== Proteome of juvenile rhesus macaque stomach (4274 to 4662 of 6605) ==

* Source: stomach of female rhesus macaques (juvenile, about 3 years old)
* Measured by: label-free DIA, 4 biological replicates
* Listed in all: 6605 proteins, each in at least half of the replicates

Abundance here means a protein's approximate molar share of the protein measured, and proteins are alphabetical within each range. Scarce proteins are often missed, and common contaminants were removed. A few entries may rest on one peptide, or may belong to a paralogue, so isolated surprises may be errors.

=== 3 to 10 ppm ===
* A0A0H4LFQ5 – Immunglobulin light chain variable region
* A0A1C9J7S5 – Lymphocyte function-associated antigen 3
* A0A1D5Q108
* A0A1D5Q1Z4
* A0A1D5Q2H8
* A0A1D5Q4G3
* A0A1D5Q693
* A0A1D5Q6R0
* A0A1D5Q6T1
* A0A1D5Q7A0
* A0A1D5Q7M1
* A0A1D5Q938
* A0A1D5Q9H8
* A0A1D5QB24
* A0A1D5QB62
* A0A1D5QE17
* A0A1D5QE22
* A0A1D5QEA3
* A0A1D5QEF1
* A0A1D5QEV2
* A0A1D5QH53
* A0A1D5QI80
* A0A1D5QKU2
* A0A1D5QLY2
* A0A1D5QSD3
* A0A1D5QTV7
* A0A1D5QU46
* A0A1D5QVV4
* A0A1D5QWW2
* A0A1D5QX22
* A0A1D5QXN0
* A0A1D5QYU1 – Selenoprotein P N-terminal domain-containing protein
* A0A1D5QZK4
* A0A1D5QZN6
* A0A1D5R025
* A0A1D5R054
* A0A1D5R1H3
* A0A1D5R416
* A0A1D5R4J9
* A0A1D5R6S6
* A0A1D5RA75
* A0A1D5RC87 – TXLNGX
* A0A1D5RJD8
* A0A1D5RJR6
* AAAS – Aladin
* ACAD10 – Acyl-CoA dehydrogenase family member 10 isoform b
* ACAP1 – Arf-GAP with coiled-coil, ANK repeat and PH domain-containing protein
* ACOT11 – Acyl-CoA thioesterase 11
* ACTR5 – Actin-related protein 5
* ADAM28 – ADAM metallopeptidase domain 28
* ADAP1 – Arf-GAP with dual PH domain-containing protein 1
* AGO1 – Protein argonaute-1
* AGO2 – Protein argonaute-2
* AGPAT5 – 1-acyl-sn-glycerol-3-phosphate acyltransferase epsilon
* ALG1 – Chitobiosyldiphosphodolichol beta-mannosyltransferase
* ALG9 – Mannosyltransferase
* AMPD3 – AMP deaminase
* AMT – Aminomethyltransferase
* ANKDD1A – Ankyrin repeat and death domain containing 1A
* ANKMY2 – Ankyrin repeat and MYND domain-containing protein 2
* APOB – Apolipoprotein B-100
* APOBR – Apolipoprotein B receptor
* APOM – Apolipoprotein M
* ARB2A – ARB2 cotranscriptional regulator A
* ARFGEF3 – ARFGEF family member 3
* ARHGAP25 – Rho GTPase activating protein 25
* ARHGEF10 – Rho guanine nucleotide exchange factor 10
* ARHGEF12 – Rho guanine nucleotide exchange factor 12
* ARHGEF18 – Rho guanine nucleotide exchange factor 18 isoform b
* ARL15 – ADP-ribosylation factor-like protein 15
* ASCC1 – Activating signal cointegrator 1 complex subunit 1
* B4GALNT3 – Beta-1,4-N-acetylgalactosaminyltransferase
* B4GALT7 – Beta-1,4-galactosyltransferase
* B6CJX9
* BABAM2 – BRISC and BRCA1-A complex member 2
* BCL2L13 – BCL2 like 13
* BET1 – BET1 homolog
* BICDL2 – BICD family-like cargo adapter 2
* BOK – Bcl-2-related ovarian killer protein
* BRCC3 – Lys-63-specific deubiquitinase
* BTD – Biotinidase
* BYSL – Bystin like
* C1H1orf50 – Chromosome 1 C1orf50 homolog
* C2orf72 – Uncharacterized protein C2orf72
* CA13 – Carbonic anhydrase
* CASP4 – Caspase 4
* CBS – Cystathionine beta-synthase
* CC2D1A – Coiled-coil and C2 domain-containing protein 1A
* CD4 – T-cell surface glycoprotein CD4
* CDC16 – Cell division cycle 16
* CDC73 – Parafibromin
* CDKAL1 – tRNA-t(6)A37 methylthiotransferase
* CDKN2AIP – CDKN2A interacting protein
* CHCHD5 – Coiled-coil-helix-coiled-coil-helix domain containing 5
* CHL1 – Neural cell adhesion molecule L1-like protein
* CHTOP – Chromatin target of PRMT1
* CLCN7 – Chloride channel protein
* CMIP – C-Maf-inducing protein
* COMMD5 – COMM domain-containing protein 5
* COMMD8 – COMM domain containing 8
* CPSF2 – Cleavage and polyadenylation specificity factor subunit 2
* CR2 – Complement receptor type 2
* CYBC1 – Essential for reactive oxygen species protein
* DAXX – Death domain-associated protein 6
* DCAF7 – DDB1- and CUL4-associated factor 7
* DCAKD – Dephospho-CoA kinase domain-containing protein
* DCK – Deoxycytidine kinase
* DCLK2 – Serine/threonine-protein kinase DCLK2
* DDX47 – Probable ATP-dependent RNA helicase DDX47
* DDX50 – ATP-dependent RNA helicase DDX50
* DENND3 – DENN domain-containing protein 3
* DIDO1 – Death-inducer obliterator 1
* DMXL1 – DmX-like protein 1
* DNAJC1 – DnaJ homolog subfamily C member 1
* DOHH – Deoxyhypusine hydroxylase
* EARS2 – Nondiscriminating glutamyl-tRNA synthetase EARS2, mitochondrial
* EGK_02838 – Ig-like domain-containing protein
* EGK_04150 – Periodic tryptophan protein 1 homolog
* EGK_04243 – Sin3 histone deacetylase corepressor complex component SDS3
* EGK_04409 – Origin recognition complex subunit 4
* EGK_05436 – Exocyst complex component
* EGK_05987 – U4/U6.U5 tri-snRNP-associated 110 kDa protein
* EGK_06799 – Fucosyltransferase
* EGK_06931 – SID1 transmembrane family member 2
* EGK_06975 – Vacuolar protein sorting-associated protein 11 homolog
* EGK_08042 – Myb-binding protein 1A
* EGK_08067 – Kinesin-like protein KIF1C
* EGK_08829 – Formin like 1
* EGK_09066 – N-sulfoglucosamine sulfohydrolase
* EGK_10115 – Mitochondrial import inner membrane translocase subunit Tim29
* EGK_10190 – tRNA (guanine(26)-N(2))-dimethyltransferase
* EGK_10584 – Small ribosomal subunit protein uS12m
* EGK_11359 – E3 ubiquitin-protein ligase
* EGK_11500 – TATA element modulatory factor 1 TATA binding domain-containing protein
* EGK_12662 – HIRA-interacting protein 3
* EGK_13296 – GC-rich sequence DNA-binding factor 1
* EGK_14526 – CARMIL-like protein
* EGK_14548 – Histone H2B
* EGK_15245 – Nesprin-1
* EGK_15403 – Golgi-associated PDZ and coiled-coil motif-containing protein
* EGK_15542 – Proactivator polypeptide-like 1
* EGK_16655 – DNA repair protein XRCC4
* EGK_17348 – eIF-2-alpha kinase GCN2
* EGK_17385 – Complex I intermediate-associated protein 30, mitochondrial
* EGK_18077 – Peptidase S1 domain-containing protein
* EGK_18416 – GOLD domain-containing protein
* EGK_18661 – Mammalian defensins domain-containing protein
* EGK_19037 – RPE-spondin
* EGK_19156 – Ribonucleases P/MRP protein subunit POP1
* EGK_19405 – Nucleolar GTP-binding protein 1
* EGK_19482 – Integrin alpha-8
* EGK_19744 – J domain-containing protein
* EGK_19749 – Sulfotransferase
* EGK_20229 – Arylsulfatase D
* EGK_20901 – E3 ubiquitin-protein ligase XIAP
* ELMO1 – Engulfment and cell motility 1
* ELMO2 – Engulfment and cell motility 2
* ELMO3 – Engulfment and cell motility 3
* ELP4 – Elongator complex protein 4
* EMG1 – 18S rRNA (pseudouridine(1248)-N1)-methyltransferase
* ERBIN – Erbin
* ERC1 – ELKS/RAB6-interacting/CAST family member 1
* EXOSC7 – Exosome component 7
* EXT2 – 1-aminocyclopropane-1-carboxylate synthase-like protein 1
* F6PIR9
* F6RF11
* F6RYI5
* F6S703
* F6SC78
* F6SXF3
* F6SXG0
* F6TKK7
* F6TLF5
* F6TW42
* F6U2S2
* F6UMF9
* F6VZB6 – Laminin G domain-containing protein
* F7A2P7 – 40-kDa huntingtin-associated protein
* F7AKV2
* F7AX91
* F7B7A2
* F7BNM4
* F7BSY0
* F7C878
* F7CZD6
* F7EI81
* F7F4P7
* F7FF32
* F7G4E9
* F7G7E5
* F7GK25
* F7GLH7
* F7GVM8
* F7H7N1
* F7HF51
* F7HG72
* F7HM20
* F7HRB8
* F7HRG6
* F7HS27
* F7HS59 – Uncharacterized protein
* FBLN2 – Fibulin-2
* FLYWCH2 – FLYWCH family member 2
* FN3K – protein-ribulosamine 3-kinase
* FRK – Tyrosine-protein kinase
* G7N397
* GAK – Cyclin-G-associated kinase
* GAL – Galanin peptides
* GALNT1 – Polypeptide N-acetylgalactosaminyltransferase
* GCNT3 – Beta-1,3-galactosyl-O-glycosyl-glycoprotein beta-1,6-N-acetylglucosaminyltransferase 3
* GFM2 – Ribosome-releasing factor 2, mitochondrial
* GID8 – GID complex subunit 8 homolog
* GLCE – heparosan-N-sulfate-glucuronate 5-epimerase
* GOLGA4 – Golgin subfamily A member 4 isoform 1
* GPAA1 – Glycosylphosphatidylinositol anchor attachment 1
* GPLD1 – Phosphatidylinositol-glycan-specific phospholipase D
* GSK3B – Glycogen synthase kinase-3 beta
* GSKIP – GSK3B interacting protein
* GTF2B – Transcription initiation factor IIB
* HACL1 – 2-hydroxyacyl-CoA lyase 1
* HBS1L – HBS1-like protein
* HECTD3 – E3 ubiquitin-protein ligase HECTD3
* HERC4 – HECT-type E3 ubiquitin transferase
* HLA-DMB – HLA class II histocompatibility antigen, DM beta chain
* IDO1 – Indoleamine 2,3-dioxygenase 1
* IGF2BP2 – Insulin-like growth factor 2 mRNA-binding protein 2
* IGFBP2 – Insulin-like growth factor-binding protein 2
* IGFBP6 – Insulin-like growth factor-binding protein 6
* IGFBP7 – Insulin-like growth factor-binding protein 7
* IKBKB – Inhibitor of nuclear factor kappa B kinase subunit beta
* IKBKG – NF-kappa-B essential modulator
* IRF4 – Interferon regulatory factor 4
* ISCU – Iron-sulfur cluster assembly enzyme ISCU
* ITGA2 – Integrin alpha-2
* ITSN1 – Intersectin-1
* KALRN – Kalirin
* KIF3A – Kinesin-like protein
* LARS2 – leucine--tRNA ligase
* LGALS8 – Galectin
* LLGL1 – LLGL scribble cell polarity complex component 1
* LOC106995287 – Vacuolar fusion protein CCZ1 homolog
* LOXL1 – protein-lysine 6-oxidase
* LRPAP1 – LDL receptor related protein associated protein 1
* LRRFIP1 – LRR binding FLII interacting protein 1
* LSR – Lipolysis stimulated lipoprotein receptor
* Mamu-DPB – MHC class II antigen
* MAN1A2 – alpha-1,2-Mannosidase
* MAN2A2 – Alpha-mannosidase
* MAP2K3 – mitogen-activated protein kinase kinase
* MAX – Protein max
* MEIOC – Meiosis specific with coiled-coil domain
* MFGE8 – Milk fat globule EGF and factor V/VIII domain containing
* MGAT1 – Alpha-1,3-mannosyl-glycoprotein 2-beta-N-acetylglucosaminyltransferase
* MICU2 – Mitochondrial calcium uptake 2
* MINDY1 – Ubiquitin carboxyl-terminal hydrolase
* MRC2 – C-type mannose receptor 2
* MRPL33 – Large ribosomal subunit protein bL33m
* MRPL34 – Large ribosomal subunit protein bL34m
* MRPL37 – Large ribosomal subunit protein mL37
* MRPS14 – 28S ribosomal protein S14, mitochondrial
* MRPS30 – Mitochondrial ribosomal protein S30
* MRPS35 – 28S ribosomal protein S35, mitochondrial isoform 1
* MSI2 – Musashi RNA binding protein 2
* MTCP1NB – Cx9C motif-containing protein 4
* MTUS1 – Microtubule associated scaffold protein 1
* NAA16 – N-alpha-acetyltransferase 16, NatA auxiliary subunit
* NAA25 – N-alpha-acetyltransferase 25, NatB auxiliary subunit
* NCOA5 – Nuclear receptor coactivator 5
* NHEJ1 – Non-homologous end-joining factor 1
* NISCH – Nischarin
* NOL9 – Polynucleotide 5'-hydroxyl-kinase NOL9
* NPC1 – NPC intracellular cholesterol transporter 1
* NQO2 – Ribosyldihydronicotinamide dehydrogenase [quinone]
* NTAN1 – N-terminal asparagine amidase
* NTMT1 – N-terminal Xaa-Pro-Lys N-methyltransferase 1
* NUMB – Protein numb homolog
* NUP85 – Nuclear pore complex protein Nup85
* OGA – Protein O-GlcNAcase
* OGFR – Opioid growth factor receptor
* PAAF1 – Proteasomal ATPase-associated factor 1
* PARP10 – Poly [ADP-ribose] polymerase
* PCDH1 – Protocadherin 1
* PCID2 – PCI domain-containing protein 2
* PCTP – Phosphatidylcholine transfer protein
* PDE6D – Retinal rod rhodopsin-sensitive cGMP 3',5'-cyclic phosphodiesterase subunit delta
* PDXP – Chronophin
* PGGT1B – Geranylgeranyl transferase type-1 subunit beta
* PHF14 – PHD finger protein 14
* PHF2 – Lysine-specific demethylase PHF2
* PHKB – Phosphorylase b kinase regulatory subunit
* PLCB1 – 1-phosphatidylinositol 4,5-bisphosphate phosphodiesterase
* PLSCR3 – Phospholipid scramblase
* POFUT2 – GDP-fucose protein O-fucosyltransferase 2
* POLB – DNA polymerase
* POLDIP3 – Polymerase delta-interacting protein 3
* POLR2C – DNA-directed RNA polymerase II subunit RPB3
* PPP6R1 – Protein phosphatase 6 regulatory subunit 1
* PRC1 – Vacuolar protein sorting-associated protein 33B
* PRG3 – Proteoglycan 3, pro eosinophil major basic protein 2
* PRKD2 – Serine/threonine-protein kinase
* PTGDS – Prostaglandin-H2 D-isomerase
* PTPN7 – protein-tyrosine-phosphatase
* PTPRA – Receptor-type tyrosine-protein phosphatase alpha
* PTPRF – Receptor-type tyrosine-protein phosphatase F
* PTPRK – Receptor-type tyrosine-protein phosphatase kappa
* QRSL1 – Glutamyl-tRNA(Gln) amidotransferase subunit A, mitochondrial
* RAB22A – RAB22A, member RAS onco family
* RAB24 – Ras-related protein Rab-24
* RAB2B – small monomeric GTPase
* RAB33B – small monomeric GTPase
* RAB34 – Ras-related protein Rab-34
* RAB3GAP1 – Rab3 GTPase-activating protein catalytic subunit
* RABEP1 – Rab GTPase-binding effector protein 1
* RABEPK – Rab9 effector protein with kelch motifs
* RABGAP1 – Rab GTPase-activating protein 1
* RAP2C – Ras-related protein Rap-2
* RASAL3 – RAS protein activator like-3
* RBKS – Ribokinase
* RBM17 – Splicing factor 45
* RBM26 – RNA-binding protein 26
* RCSD1 – RCSD domain containing 1
* RDH5 – Biogenesis of lysosome-related organelles complex 1 subunit 1
* RNF14 – E3 ubiquitin-protein ligase RNF14
* RNF170 – E3 ubiquitin-protein ligase RNF170
* RNMTL1 – RNA methyltransferase-like protein 1
* ROR2 – Receptor tyrosine kinase like orphan receptor 2
* RPS6KA4 – non-specific serine/threonine protein kinase
* RTF1 – RNA polymerase-associated protein RTF1 homolog
* SASH3 – SAM and SH3 domain containing 3
* SERINC3 – Serine incorporator 3
* SGSM2 – Small G protein signaling modulator 2
* SHROOM3 – Shroom family member 3
* SIGLEC1 – Sialoadhesin
* SIN3A – Paired amphipathic helix protein Sin3a
* SLC15A4 – Solute carrier family 15 member 4
* SLC1A4 – Amino acid transporter
* SLC1A5 – Amino acid transporter
* SLC27A3 – long-chain-fatty-acid--CoA ligase
* SLC27A4 – Arachidonate--CoA ligase
* SLC35C1 – Solute carrier family 35 member C1
* SLC35E3 – Solute carrier family 35 member E3
* SMARCA2 – SWI/SNF related, matrix associated, actin dependent regulator of chromatin, subfamily a, member 2
* SMCHD1 – Structural maintenance of chromosomes flexible hinge domain-containing protein 1
* SPARCL1 – SPARC-like protein 1
* SPRYD7 – SPRY domain-containing protein 7
* SRBD1 – S1 RNA-binding domain-containing protein 1
* STX16 – Syntaxin-16
* SYMPK – Symplekin
* TAF9B – TATA-box binding protein associated factor 9b
* TANC1 – Protein TANC1 isoform 1
* TBC1D22A – TBC1 domain family member 22A
* TBC1D23 – TBC1 domain family member 23
* TBC1D5 – TBC1 domain family member 5
* TBC1D9B – TBC1 domain family member 9B
* TBK1 – Serine/threonine-protein kinase TBK1
* TCIRG1 – V-type proton ATPase subunit a
* THOC1 – THO complex subunit 1
* TMEM165 – GDT1 family protein
* TMEM38A – Trimeric intracellular cation channel type A
* TOMM22 – Mitochondrial import receptor subunit TOM22 homolog
* TP53BP1 – TP53-binding protein 1
* TRAPPC13 – Trafficking protein particle complex subunit 13
* TRAPPC2 – Trafficking protein particle complex subunit 2
* TRIM16 – RING-type E3 ubiquitin transferase
* TTC19 – Tetratricopeptide repeat protein 19, mitochondrial
* TXNL4A – Thioredoxin-like protein
* UBE2E1 – E2 ubiquitin-conjugating enzyme
* UBXN6 – UBX domain-containing protein 6
* UBXN7 – UBX domain-containing protein 7
* UEVLD – UEV and lactate/malate dehyrogenase domains
* USP11 – ubiquitinyl hydrolase 1
* USP3 – Ubiquitin carboxyl-terminal hydrolase
* USP40 – Ubiquitin carboxyl-terminal hydrolase 40
* VCPIP1 – Deubiquitinating protein VCPIP1
* VPS26B – VPS26, retromer complex component B
* VPS37C – VPS37C subunit of ESCRT-I
* VPS53 – Vacuolar protein sorting-associated protein 53 homolog
* WDR13 – WD repeat-containing protein 13
* WDR44 – WD repeat-containing protein 44
* WIPF2 – WAS/WASL-interacting protein family member 2
* XPO5 – Exportin-5
* XPOT – Exportin-T
* XRCC1 – X-ray repair cross complementing 1
* XRN1 – 5'-3' exoribonuclease 1
* YAP1 – Yes1 associated transcriptional regulator
* YY1 – YY1 transcription factor
* ZFYVE21 – Zinc finger FYVE-type containing 21
* ZNF638 – Zinc finger protein 638
* ZW10 – Centromere/kinetochore protein zw10 homolog